**Polr1a (DNA-directed RNA polymerase I subunit RPA1), Rattus norvegicus**

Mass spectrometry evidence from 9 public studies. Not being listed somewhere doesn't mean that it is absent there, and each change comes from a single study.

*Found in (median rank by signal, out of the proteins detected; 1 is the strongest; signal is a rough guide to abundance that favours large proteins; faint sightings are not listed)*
* R28 cells	#1200 of 4200 (1 study)
* heart primordium	#1700 of 7200 (1 study)
* primitive heart tube	#2100 of 7100 (1 study)
* INS-1 832/13 cells	#1700 of 3200 (1 study)
* Sertoli cells	#2100 of 4400 (1 study)
* RCS cells	#2000 of 3400 (1 study)
* spermatids	#2400 of 4200 (1 study)
* bone marrow mesenchymal stromal cells	#3200 of 7300 (1 study)
* INS-1 cells	#2900 of 5000 (1 study)
* spermatocytes	#2700 of 4300 (1 study)
* INS-1E cells	#5000 of 10000 (1 study)
* NR8383 cells	#4200 of 6000 (1 study)

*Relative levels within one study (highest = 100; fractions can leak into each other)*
* fractions of INS-1E cells: membranes 100, whole 38, nucleus 25, cytoplasm 17

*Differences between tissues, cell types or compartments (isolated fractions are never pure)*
* Rattus norvegicus INS-1E cells | cytoplasm vs total lysate | 2.9-fold lower (n=3)
* Rattus norvegicus INS-1E cells | membrane fraction vs total lysate | 2-fold higher (n=3)
* Rattus norvegicus INS-1E cells | nucleus vs total lysate | 1.6-fold lower (n=3)